Os01g0720500 Chlorophyll a-b binding protein, chloroplastic, Oryza sativa

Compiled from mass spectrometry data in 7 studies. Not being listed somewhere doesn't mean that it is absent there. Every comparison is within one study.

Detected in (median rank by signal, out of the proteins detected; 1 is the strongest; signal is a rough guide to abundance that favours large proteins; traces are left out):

- shoot (Oryza sativa with Rhizoctonia solani) | no. 250 of 4300 (1 study)
- shoot | no. 260 of 4300 (1 study)
- leaf | no. 520 of 7500 (5 studies, 140 to 660)
- leaf (Oryza sativa with Schizotetranychus oryzae) | no. 190 of 510 (1 study)

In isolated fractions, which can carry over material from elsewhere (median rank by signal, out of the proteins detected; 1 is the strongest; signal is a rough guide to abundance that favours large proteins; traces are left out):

- chloroplasts, membranes | no. 9 of 440 (1 study)
- shoot, extracellular vesicles (Oryza sativa with Rhizoctonia solani) | no. 170 of 3300 (1 study)
- shoot, extracellular vesicles | no. 280 of 3900 (1 study)